# Na(+)-translocating NADH-quinone reductase subunit F (nqrF), Yersinia pestis

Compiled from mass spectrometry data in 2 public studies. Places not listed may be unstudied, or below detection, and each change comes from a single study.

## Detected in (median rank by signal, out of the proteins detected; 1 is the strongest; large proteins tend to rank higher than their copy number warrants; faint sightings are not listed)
- flea proventriculus (Yersinia pestis with Xenopsylla cheopis)	no. 280 of 1300 (1 study)
- cultured cells	no. 1000 of 1600 (1 study)

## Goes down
- hdfR deletion vs wild type, grown at 21 °C, in Yersinia pestis KIM10+ grown in LB broth at 21 °C to mid-exponential phase: 1.5-fold (n=5)
- hdfR deletion vs wild type, grown at 37 °C, in Yersinia pestis KIM10+ grown in LB broth at 37 °C to mid-exponential phase: 2.6-fold (n=5)